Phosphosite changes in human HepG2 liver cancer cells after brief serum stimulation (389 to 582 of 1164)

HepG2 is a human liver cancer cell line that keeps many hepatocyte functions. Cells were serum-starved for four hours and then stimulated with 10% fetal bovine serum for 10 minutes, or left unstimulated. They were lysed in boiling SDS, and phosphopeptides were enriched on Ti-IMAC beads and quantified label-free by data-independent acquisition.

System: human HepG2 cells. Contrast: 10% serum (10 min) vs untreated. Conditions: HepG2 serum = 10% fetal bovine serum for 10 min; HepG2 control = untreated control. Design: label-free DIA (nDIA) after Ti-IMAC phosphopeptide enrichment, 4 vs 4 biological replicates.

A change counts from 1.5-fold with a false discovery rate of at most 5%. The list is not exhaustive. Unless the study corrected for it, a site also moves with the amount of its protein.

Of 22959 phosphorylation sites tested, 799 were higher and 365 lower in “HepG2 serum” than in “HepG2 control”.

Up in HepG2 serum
ATF7IP2 S141 (Activating transcription factor 7-interacting protein 2) [Q5U623]; 8.1-fold
PDHX S154 (Pyruvate dehydrogenase protein X component, mitochondrial) [O00330]; 8.1-fold
BCLAF1 S602 (Bcl-2-associated transcription factor 1) [Q9NYF8]; 8-fold
LNPK S194 (Endoplasmic reticulum junction formation protein lunapark) [Q9C0E8]; 7.8-fold
CDT1 S73 (DNA replication factor Cdt1) [Q9H211]; 7.8-fold
MARK3 S540 (MAP/microtubule affinity-regulating kinase 3) [P27448]; 7.7-fold
SCRIB S1223 (Protein scribble homolog) [Q14160]; 7.7-fold
PTPN21 S658 (Tyrosine-protein phosphatase non-receptor type 21) [Q16825]; 7.6-fold
TMEM139 S146 (Transmembrane protein 139) [Q8IV31]; 7.5-fold
RPS6KA1 S732 (Ribosomal protein S6 kinase alpha-1) [Q15418]; 7.5-fold
MRTFA S6 (Myocardin-related transcription factor A) [Q969V6]; 7.3-fold
SIPA1L3 S1160 (Signal-induced proliferation-associated 1-like protein 3) [O60292]; 7.2-fold
LRRC41 S326 (Leucine-rich repeat-containing protein 41) [Q15345]; 6.9-fold
ZC3HAV1 S707 (Zinc finger CCCH-type antiviral protein 1) [Q7Z2W4]; 6.8-fold
LARP1 T303 (La-related protein 1) [Q6PKG0]; 6.8-fold
TPR T2116 (Nucleoprotein TPR) [P12270]; 6.8-fold
PHLDB2 S563 (Pleckstrin homology-like domain family B member 2) [Q86SQ0]; 6.6-fold
ANKS1A S917 (Ankyrin repeat and SAM domain-containing protein 1A) [Q92625]; 6.6-fold
RPS6KB1 T444 (Ribosomal protein S6 kinase beta-1) [P23443]; 6.5-fold
SLC20A2 S324 (Sodium-dependent phosphate transporter 2) [Q08357]; 6.4-fold
CAD T1827 (Multifunctional protein CAD) [P27708]; 6.4-fold
RIF1 S2205 (Telomere-associated protein RIF1) [Q5UIP0]; 6.4-fold
SORBS1 S326 (Sorbin and SH3 domain-containing protein 1) [Q9BX66]; 6.3-fold
TENT4A S791 (Terminal nucleotidyltransferase 4A) [Q5XG87]; 6.3-fold
INPPL1 S1194 (Phosphatidylinositol 3,4,5-trisphosphate 5-phosphatase 2) [O15357]; 6.2-fold
RAI14 T249 (Ankycorbin) [Q9P0K7]; 6.1-fold
PIK3R2 S263 (Phosphatidylinositol 3-kinase regulatory subunit beta) [O00459]; 6.1-fold
CSNK1G3 S344 (Casein kinase I isoform gamma-3) [Q9Y6M4]; 6.1-fold
KATNIP S790 (Katanin-interacting protein) [O60303]; 6.1-fold
ZBTB11 S511 (Zinc finger and BTB domain-containing protein 11) [O95625]; 6-fold
PPP1R3E S33 (Protein phosphatase 1 regulatory subunit 3E) [Q9H7J1]; 6-fold
USP24 S1371 (Ubiquitin carboxyl-terminal hydrolase 24) [Q9UPU5]; 5.9-fold
ANKS4B S283 (Ankyrin repeat and SAM domain-containing protein 4B) [Q8N8V4]; 5.9-fold
CBLB Y763 (E3 ubiquitin-protein ligase CBL-B) [Q13191]; 5.9-fold
AFDN S1799 (Afadin) [P55196]; 5.9-fold
PACS1 S320 (Phosphofurin acidic cluster sorting protein 1) [Q6VY07]; 5.8-fold
HUWE1 S3560 (E3 ubiquitin-protein ligase HUWE1) [Q7Z6Z7]; 5.8-fold
TLK1 S743 (Serine/threonine-protein kinase tousled-like 1) [Q9UKI8]; 5.8-fold
STRN4 T377 (Striatin-4) [Q9NRL3]; 5.8-fold
RPS6KB1 S447 (Ribosomal protein S6 kinase beta-1) [P23443]; 5.7-fold
RPS6KA3 Y580 (Ribosomal protein S6 kinase alpha-3) [P51812]; 5.6-fold
ZNF687 Y1114 (Zinc finger protein 687) [Q8N1G0]; 5.6-fold
FAM83H S1025 (Protein FAM83H) [Q6ZRV2]; 5.5-fold
TPR T2137 (Nucleoprotein TPR) [P12270]; 5.5-fold
CDC42EP4 S174 (Cdc42 effector protein 4) [Q9H3Q1]; 5.5-fold
MAP2K5 S137 (Dual specificity mitogen-activated protein kinase kinase 5) [Q13163]; 5.4-fold
SIPA1L3 S1440 (Signal-induced proliferation-associated 1-like protein 3) [O60292]; 5.4-fold
NSUN2 S751 (RNA cytosine C(5)-methyltransferase NSUN2) [Q08J23]; 5.4-fold
RAI14 S281 (Ankycorbin) [Q9P0K7]; 5.4-fold
RAPH1 S933 (Ras-associated and pleckstrin homology domains-containing protein 1) [Q70E73]; 5.3-fold
TBC1D4 S751 (TBC1 domain family member 4) [O60343]; 5.3-fold
MARK3 Y418 (MAP/microtubule affinity-regulating kinase 3) [P27448]; 5.3-fold
ARHGEF18 S1340 (Rho guanine nucleotide exchange factor 18) [Q6ZSZ5]; 5.2-fold
NHSL3 S832 (NHS-like protein 3) [Q9P206]; 5.2-fold
CARMIL2 S1268 (Capping protein, Arp2/3 and myosin-I linker protein 2) [Q6F5E8]; 5.2-fold
CCDC85C S216 (Coiled-coil domain-containing protein 85C) [A6NKD9]; 5.2-fold
RPS6KA3 T577 (Ribosomal protein S6 kinase alpha-3) [P51812]; 5.2-fold
ERF T3 (ETS domain-containing transcription factor ERF) [P50548]; 5.2-fold
LIN9 S65 (Protein lin-9 homolog) [Q5TKA1]; 5.1-fold
ECI2 T141 (Enoyl-CoA delta isomerase 2) [O75521]; 5.1-fold
RPS6KA3 S375 (Ribosomal protein S6 kinase alpha-3) [P51812]; 5.1-fold
RTKN S529 (Rhotekin) [Q9BST9]; 5.1-fold
RAPH1 T805 (Ras-associated and pleckstrin homology domains-containing protein 1) [Q70E73]; 5-fold
BRD2 Y40 (Bromodomain-containing protein 2) [P25440]; 5-fold
SZT2 S2136 (KICSTOR complex protein SZT2) [Q5T011]; 4.9-fold
SHANK3 S1240 (SH3 and multiple ankyrin repeat domains protein 3) [Q9BYB0]; 4.9-fold
TPPP S32 (Tubulin polymerization-promoting protein) [O94811]; 4.9-fold
ATXN1L S615 (Ataxin-1-like) [P0C7T5]; 4.9-fold
LRRC41 S276 (Leucine-rich repeat-containing protein 41) [Q15345]; 4.8-fold
CEP170 S1270 (Centrosomal protein of 170 kDa) [Q5SW79]; 4.8-fold
PHLDB2 S468 (Pleckstrin homology-like domain family B member 2) [Q86SQ0]; 4.8-fold
ARAF T181 (Serine/threonine-protein kinase A-Raf) [P10398]; 4.8-fold
PRDM2 S421 (PR domain zinc finger protein 2) [Q13029]; 4.7-fold
DTNBP1 S11 (Dysbindin) [Q96EV8]; 4.7-fold
AHNAK S5099 (Neuroblast differentiation-associated protein AHNAK) [Q09666]; 4.7-fold
SDC1 S285 (Syndecan-1) [P18827]; 4.6-fold
CTDSPL2 S28 (CTD small phosphatase-like protein 2) [Q05D32]; 4.6-fold
NAV2 S1549 (Neuron navigator 2) [Q8IVL1]; 4.6-fold
AKT1S1 T246 (Proline-rich AKT1 substrate 1) [Q96B36]; 4.6-fold
ANKS1A S1100 (Ankyrin repeat and SAM domain-containing protein 1A) [Q92625]; 4.6-fold
BMS1 S396 (Ribosome biogenesis protein BMS1 homolog) [Q14692]; 4.6-fold
AGAP1 S605 (Arf-GAP with GTPase, ANK repeat and PH domain-containing protein 1) [Q9UPQ3]; 4.5-fold
SENP3 S44 (Sentrin-specific protease 3) [Q9H4L4]; 4.5-fold
MAPK3 Y204 (Mitogen-activated protein kinase 3) [P27361]; 4.5-fold
TMF1 S77 (TATA element modulatory factor) [P82094]; 4.5-fold
EPS8L3 S420 (Epidermal growth factor receptor kinase substrate 8-like protein 3) [Q8TE67]; 4.5-fold
DNMT3B S136 (DNA (cytosine-5)-methyltransferase 3B) [Q9UBC3]; 4.4-fold
ABHD16A T32 (Phosphatidylserine lipase ABHD16A) [O95870]; 4.4-fold
MLIP T831 (Muscular LMNA-interacting protein) [Q5VWP3]; 4.4-fold
PHIP S674 (PH-interacting protein) [Q8WWQ0]; 4.4-fold
TRAPPC12 S182 (Trafficking protein particle complex subunit 12) [Q8WVT3]; 4.4-fold
STARD10 S166 (START domain-containing protein 10) [Q9Y365]; 4.4-fold
PRR36 S1310 (Proline-rich protein 36) [Q9H6K5]; 4.3-fold
RPS6KC1 S560 (Ribosomal protein S6 kinase delta-1) [Q96S38]; 4.3-fold
CIC S1514 (Protein capicua homolog) [Q96RK0]; 4.3-fold
PLEKHA3 Y243 (Pleckstrin homology domain-containing family A member 3) [Q9HB20]; 4.3-fold
DCAF15 S359 (DDB1- and CUL4-associated factor 15) [Q66K64]; 4.3-fold

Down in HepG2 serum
CTNND1 T310 (Catenin delta-1) [O60716]; 4.3-fold
SMU1 S2 (WD40 repeat-containing protein SMU1) [Q2TAY7]; 4.2-fold
BCL9L S25 (B-cell CLL/lymphoma 9-like protein) [Q86UU0]; 4.2-fold
IRF2BP2 T197 (Interferon regulatory factor 2-binding protein 2) [Q7Z5L9]; 4.2-fold
C19orf47 S126 (Uncharacterized protein C19orf47) [Q8N9M1]; 4.1-fold
SPRY2 S118 (Protein sprouty homolog 2) [O43597]; 4.1-fold
MATR3 S604 (Matrin-3) [P43243]; 4.1-fold
LARP1 T865 (La-related protein 1) [Q6PKG0]; 4.1-fold
MAP3K13 S572 (Mitogen-activated protein kinase kinase kinase 13) [O43283]; 4-fold
LATS2 S342 (Serine/threonine-protein kinase LATS2) [Q9NRM7]; 4-fold
TTC28 S4 (Tetratricopeptide repeat protein 28) [Q96AY4]; 4-fold
RCOR1 S464 (REST corepressor 1) [Q9UKL0]; 3.9-fold
CUX1 S1321 (Homeobox protein cut-like 1) [P39880]; 3.9-fold
TAF1 T1701 (Transcription initiation factor TFIID subunit 1) [P21675]; 3.9-fold
DCP1B T392 (mRNA-decapping enzyme 1B) [Q8IZD4]; 3.8-fold
HDGFL2 S633 (Hepatoma-derived growth factor-related protein 2) [Q7Z4V5]; 3.8-fold
RAB6A S2 (Ras-related protein Rab-6A) [P20340]; 3.8-fold
TBX3 S435 (T-box transcription factor TBX3) [O15119]; 3.7-fold
RBM12 S924 (RNA-binding protein 12) [Q9NTZ6]; 3.7-fold
FARSA S201 (Phenylalanine--tRNA ligase alpha subunit) [Q9Y285]; 3.7-fold
SPP1 S62 (Osteopontin) [P10451]; 3.6-fold
DUSP28 S13 (Dual specificity phosphatase 28) [Q4G0W2]; 3.6-fold
NOP2 S67 (28S rRNA (cytosine(4447)-C(5))-methyltransferase) [P46087]; 3.5-fold
MPZL1 S229 (Myelin protein zero-like protein 1) [O95297]; 3.5-fold
CCNY T331 (Cyclin-Y) [Q8ND76]; 3.5-fold
RASGRF2 S718 (Ras-specific guanine nucleotide-releasing factor 2) [O14827]; 3.5-fold
ZDHHC5 S296 (Palmitoyltransferase ZDHHC5) [Q9C0B5]; 3.5-fold
GFPT1 S340 (Glutamine--fructose-6-phosphate aminotransferase [isomerizing] 1) [Q06210]; 3.4-fold
DNAJB4 S248 (DnaJ homolog subfamily B member 4) [Q9UDY4]; 3.4-fold
STRN3 S214 (Striatin-3) [Q13033]; 3.4-fold
RGPD4 T1475 (RanBP2-like and GRIP domain-containing protein 4) [Q7Z3J3]; 3.3-fold
KMT2D S3624 (Histone-lysine N-methyltransferase 2D) [O14686]; 3.3-fold
API5 S464 (Apoptosis inhibitor 5) [Q9BZZ5]; 3.3-fold
TCEA3 S145 (Transcription elongation factor A protein 3) [O75764]; 3.3-fold
RUFY2 T269 and/or T276 (RUN and FYVE domain-containing protein 2) [Q8WXA3]; 3.3-fold
CERT1 S141 (Ceramide transfer protein) [Q9Y5P4]; 3.3-fold
SLC4A2 S577 (Anion exchange protein 2) [P04920]; 3.3-fold
ASNSD1 S636 (Asparagine synthetase domain-containing protein 1) [Q9NWL6]; 3.2-fold
SRRM2 S1132 (Serine/arginine repetitive matrix protein 2) [Q9UQ35]; 3.1-fold
IRS1 S531 (Insulin receptor substrate 1) [P35568]; 3.1-fold
UBE4B S101 (Ubiquitin conjugation factor E4 B) [O95155]; 3.1-fold
MFF S155 (Mitochondrial fission factor) [Q9GZY8]; 3.1-fold
NUSAP1 T309 (Nucleolar and spindle-associated protein 1) [Q9BXS6]; 3.1-fold
NSMCE3 S57 (Non-structural maintenance of chromosomes element 3 homolog) [Q96MG7]; 3-fold
TUT7 T64 (Terminal uridylyltransferase 7) [Q5VYS8]; 3-fold
YIF1B T13 (Protein YIF1B) [Q5BJH7]; 2.9-fold
MAPRE2 S223 (Microtubule-associated protein RP/EB family member 2) [Q15555]; 2.9-fold
TNKS1BP1 S498 (182 kDa tankyrase-1-binding protein) [Q9C0C2]; 2.9-fold
TJP2 S170 (Tight junction protein 2) [Q9UDY2]; 2.9-fold
PKP3 S574 (Plakophilin-3) [Q9Y446]; 2.9-fold
ERN1 S729 (Serine/threonine-protein kinase/endoribonuclease IRE1) [O75460]; 2.9-fold
ITGB1BP1 S34 (Integrin beta-1-binding protein 1) [O14713]; 2.8-fold
STX6 S2 (Syntaxin-6) [O43752]; 2.8-fold
PRR12 T1705 (Proline-rich protein 12) [Q9ULL5]; 2.8-fold
SHANK2 S1430 (SH3 and multiple ankyrin repeat domains protein 2) [Q9UPX8]; 2.8-fold
SRRM1 S605 (Serine/arginine repetitive matrix protein 1) [Q8IYB3]; 2.8-fold
SRRM1 S607 (Serine/arginine repetitive matrix protein 1) [Q8IYB3]; 2.8-fold
SHB S18 (SH2 domain-containing adapter protein B) [Q15464]; 2.8-fold
MPRIP S220 (Myosin phosphatase Rho-interacting protein) [Q6WCQ1]; 2.8-fold
DCP1B T500 (mRNA-decapping enzyme 1B) [Q8IZD4]; 2.7-fold
SMC5 S12 (Structural maintenance of chromosomes protein 5) [Q8IY18]; 2.7-fold
FILIP1L S1049 (Filamin A-interacting protein 1-like) [Q4L180]; 2.7-fold
RRP1B S735 (Ribosomal RNA processing protein 1 homolog B) [Q14684]; 2.7-fold
GMIP S885 (GEM-interacting protein) [Q9P107]; 2.7-fold
RGPD4 S1305 (RanBP2-like and GRIP domain-containing protein 4) [Q7Z3J3]; 2.6-fold
KIF21A S530 (Kinesin-like protein KIF21A) [Q7Z4S6]; 2.6-fold
PLEKHM3 S355 (Pleckstrin homology domain-containing family M member 3) [Q6ZWE6]; 2.6-fold
RBMX2 S188 (RNA-binding motif protein, X-linked 2) [Q9Y388]; 2.6-fold
C1orf226 S222 (Uncharacterized protein C1orf226) [A1L170]; 2.6-fold
LMNB1 T20 (Lamin-B1) [P20700]; 2.6-fold
TAX1BP1 S124 (Tax1-binding protein 1) [Q86VP1]; 2.6-fold
RGCC S91 (Regulator of cell cycle RGCC) [Q9H4X1]; 2.6-fold
PROX1 S514 (Prospero homeobox protein 1) [Q92786]; 2.5-fold
FLYWCH1 S696 (FLYWCH-type zinc finger-containing protein 1) [Q4VC44]; 2.5-fold
USP54 S1164 (Ubiquitin carboxyl-terminal hydrolase 54) [Q70EL1]; 2.5-fold
RYBP S201 (RING1 and YY1-binding protein) [Q8N488]; 2.5-fold
RALBP1 S645 (RalA-binding protein 1) [Q15311]; 2.4-fold
ERCC5 S341 (DNA excision repair protein ERCC-5) [P28715]; 2.4-fold
ANKRD11 S834 (Ankyrin repeat domain-containing protein 11) [Q6UB99]; 2.4-fold
KANSL3 S511 and/or S515 (KAT8 regulatory NSL complex subunit 3) [Q9P2N6]; 2.4-fold
CCDC9 S376 (Coiled-coil domain-containing protein 9) [Q9Y3X0]; 2.4-fold
ZDHHC8 S606 (Palmitoyltransferase ZDHHC8) [Q9ULC8]; 2.3-fold
TBC1D4 S591 (TBC1 domain family member 4) [O60343]; 2.3-fold
RRP1B T728 (Ribosomal RNA processing protein 1 homolog B) [Q14684]; 2.3-fold
PSMD11 S23 (26S proteasome non-ATPase regulatory subunit 11) [O00231]; 2.3-fold
NOM1 S135 (Nucleolar MIF4G domain-containing protein 1) [Q5C9Z4]; 2.3-fold
MAST3 S1084 (Microtubule-associated serine/threonine-protein kinase 3) [O60307]; 2.3-fold
ABLIM1 S455 (Actin-binding LIM protein 1) [O14639]; 2.3-fold
UBN2 S1036 (Ubinuclein-2) [Q6ZU65]; 2.3-fold
SIK3 S620 (Serine/threonine-protein kinase SIK3) [Q9Y2K2]; 2.3-fold
KIAA1671 S1366 (Uncharacterized protein KIAA1671) [Q9BY89]; 2.3-fold
RB1 T252 (Retinoblastoma-associated protein) [P06400]; 2.2-fold
TMEM139 S155 (Transmembrane protein 139) [Q8IV31]; 2.2-fold
TJP2 S702 (Tight junction protein 2) [Q9UDY2]; 2.2-fold
DAB2IP S978 (Disabled homolog 2-interacting protein) [Q5VWQ8]; 2.2-fold
CDK12 S274 (Cyclin-dependent kinase 12) [Q9NYV4]; 2.2-fold
CDK12 S276 (Cyclin-dependent kinase 12) [Q9NYV4]; 2.2-fold